RPL28 Large ribosomal subunit protein uL15 in Saccharomyces cerevisiae

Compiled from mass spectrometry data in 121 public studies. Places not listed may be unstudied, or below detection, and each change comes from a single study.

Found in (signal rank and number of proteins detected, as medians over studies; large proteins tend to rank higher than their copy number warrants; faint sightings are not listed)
  cultured cells	no. 120 of 2600 (97 studies, middle half 75 to 210)
  meiotic cells	no. 200 of 2600 (1 study)
  colonies	no. 280 of 2500 (1 study)
  yeast bread (Triticum aestivum with Saccharomyces cerevisiae)	no. 280 of 1400 (1 study)

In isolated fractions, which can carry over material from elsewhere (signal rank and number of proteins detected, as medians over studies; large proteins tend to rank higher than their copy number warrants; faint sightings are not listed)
  cultured cells, 78,000 g pellet	no. 40 of 2800 (1 study)
  cultured cells, 24,000 g pellet	no. 63 of 3400 (1 study)
  cultured cells, 12,000 g pellet	no. 69 of 3600 (1 study)
  cultured cells, insoluble fraction	no. 64 of 3000 (2 studies, 51 to 77)
  cultured cells, 1,000 g pellet	no. 78 of 3900 (1 study)
  cultured cells, 3,000 g pellet	no. 96 of 3900 (1 study)
  cultured cells, 6,000 g pellet	no. 98 of 4000 (1 study)
  cultured cells, cytosol	no. 81 of 2600 (1 study)
  cultured cells, polysome fraction F4	no. 51 of 810 (1 study)
  cultured cells, polysome fraction F3	no. 52 of 840 (1 study)
  cultured cells, ribosomes	no. 79 of 1900 (1 study)
  cultured cells, polysome fraction F2 (disomes)	no. 57 of 920 (1 study)
  cultured cells, heavy polysome fraction F5	no. 50 of 680 (1 study)
  cultured cells, monosome fraction F1	no. 61 of 1000 (1 study)
  cultured cells, size-exclusion fraction 6 (high molecular weight)	no. 55 of 580 (1 study)
  cultured cells, size-exclusion fraction 5 (high molecular weight)	no. 58 of 610 (1 study)
  cultured cells, soluble fraction	no. 130 of 2200 (4 studies, 95 to 390)
  cultured cells, nucleus	no. 170 of 3400 (2 studies, 70 to 260)
  cultured cells, carbonate-washed membranes	no. 180 of 2900 (1 study)
  cultured cells, vacuoles	no. 160 of 2000 (2 studies)
  cultured cells, chromatin	no. 270 of 4300 (2 studies, 220 to 320)
  cultured cells, mitochondria	no. 290 of 2900 (4 studies, 84 to 360)
  cultured cells, crude membranes	no. 390 of 3500 (1 study)
  cultured cells, pellet fraction (high molecular weight complexes)	no. 210 of 830 (1 study)
  cultured cells, ER membranes, Rtn1 immunoisolation	no. 420 of 2300 (1 study)
  cultured cells, vacuolar membrane	no. 530 of 2600 (1 study)
  cultured cells, ER membranes, Elo3 immunoisolation	no. 580 of 2100 (1 study)

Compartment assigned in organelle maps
  ribosome	yeast cells

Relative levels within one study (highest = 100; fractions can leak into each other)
  fractions of cultured cells: carbonate-washed membranes 100, crude membranes 52, whole 29, ER membranes, Rtn1 immunoisolation 23
  fractions of cultured cells: 100 kDa filter retentate 100, 30 kDa filter retentate 8, 50 kDa filter retentate 5
  fractions of cultured cells: 78,000 g pellet 100, 24,000 g pellet 34, cytosol 26, 1,000 g pellet 20, down to 6,000 g pellet 14

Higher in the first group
  42 °C for 30 min vs 25 °C — Saccharomyces cerevisiae cultures (total lysate) — 10x (n=3)
  42 °C for 30 min vs 25 °C — insoluble pellet fraction of Saccharomyces cerevisiae cultures — 5.3x (n=3)
  12 °C vs 30 °C — Saccharomyces cerevisiae bioethanol strain Ethanol Red grown in anaerobic glucose-limited chemostats — 2.7x (n=3)
  0.45 mM H2O2 (15 min) vs untreated, monosome fraction — sucrose gradient fractions of formaldehyde-crosslinked cytoplasmic extracts from Saccharomyces cerevisiae BY4741 cells — 6.9x (n=4)
  10 mM 3-AT (15 min) vs untreated, monosome fraction — sucrose gradient fractions of formaldehyde-crosslinked cytoplasmic extracts from Saccharomyces cerevisiae BY4741 cells — 7.8x (n=4)
  2 h recovery vs YPE growth, wild type — Saccharomyces cerevisiae cells — 1.6x (n=3)

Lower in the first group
  24 h vs start of fermentation — Saccharomyces cerevisiae yeast cells in beer fermentation — 1.7x (n=2)
  tunicamycin (4 h) vs untreated, in rpn4 deletion cells — wild-type Saccharomyces cerevisiae cells grown in SCD medium — 1.6x (n=4)
  37 °C for 30 min then recovery at 25 °C vs 25 °C — soluble fraction of Saccharomyces cerevisiae cultures — 1.9x (n=3)
  42 °C for 30 min then recovery at 25 °C vs 25 °C — soluble fraction of Saccharomyces cerevisiae cultures — 1.7x (n=3)
  nitrogen limitation (C/N 30) vs carbon limitation — Saccharomyces cerevisiae chemostat cultures at dilution rate 0.2 per hour — 1.6x (n=2)
  nitrogen limitation (C/N 50) vs carbon limitation — Saccharomyces cerevisiae chemostat cultures at dilution rate 0.2 per hour — 1.9x (n=2)
  replicatively aged vs young cells, both in normal 2% dextrose — whole-cell extracts of Saccharomyces cerevisiae cells sorted by replicative age — 2.9x (n=3)
  42 °C for 60 min vs 25 °C, wild type — Saccharomyces cerevisiae cells — 2.2x (n=3)
  42 °C for 60 min vs 25 °C, Hsf1-depleted Msn2/4-deleted cells — Saccharomyces cerevisiae cells — 2.6x (n=3)
  37 °C for 60 min vs 25 °C, Hsf1-depleted Msn2/4-deleted cells — Saccharomyces cerevisiae cells — 1.6x (n=3)
  Hsf1 depletion with Msn2/Msn4 deletion vs wild type, at 37 °C for 60 min — Saccharomyces cerevisiae cells — 1.6x (n=3)
  8 mM DTT (2 h) vs untreated — whole-cell homogenate of Saccharomyces cerevisiae (strain SSY122) cells grown in SCD medium — 1.9x (n=3)
  ethanol vs glucose as carbon source, wild type — Saccharomyces cerevisiae cells — 1.6x (n=4)

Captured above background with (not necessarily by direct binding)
  Stm1 pull-down vs GFP control pull-down — anti-c-Myc pull-downs from Saccharomyces cerevisiae cells treated with cycloheximide — 33x (n=3)
  Stm1 deltaIDR pull-down vs GFP control pull-down — anti-c-Myc pull-downs from Saccharomyces cerevisiae cells treated with cycloheximide — 30x (n=3)
  Prp43-TAP pull-down vs untagged control pull-down — TAP pull-downs from Saccharomyces cerevisiae BY4741 cells grown in YPD — 5.5x (n=4)
  GFP-Mrp17 pull-down vs GFP alone — anti-GFP pull-downs from Saccharomyces cerevisiae cells expressing GFP, induced with galactose for 5 h — 2.2x (n=4)
  FLAG-tagged Jlp2 pull-down vs HA-tagged Jlp2 control — anti-FLAG pull-downs from Saccharomyces cerevisiae cells — 12x (n=4)
  Phb2-FLAG pull-down vs untagged wild-type control, LDS elution — anti-FLAG pull-downs from lysed mitochondria of Saccharomyces cerevisiae — 8x (n=3)

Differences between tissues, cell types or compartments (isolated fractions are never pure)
  pellet vs supernatant fraction, unstressed — high-speed sedimentation fractions of cross-linked lysate of Saccharomyces cerevisiae cells expressing Myc-tagged Tpk3 — 2.6x lower (n=3)
  Elo3-isolated ER membranes vs whole cell lysate — Saccharomyces cerevisiae cells expressing Elo3 bait grown in SCD complete medium — 1.8x higher (n=3)
  Rtn1-isolated ER membranes vs whole cell lysate — Saccharomyces cerevisiae cells expressing Rtn1 bait grown in SCD complete medium — 2.2x higher (n=3)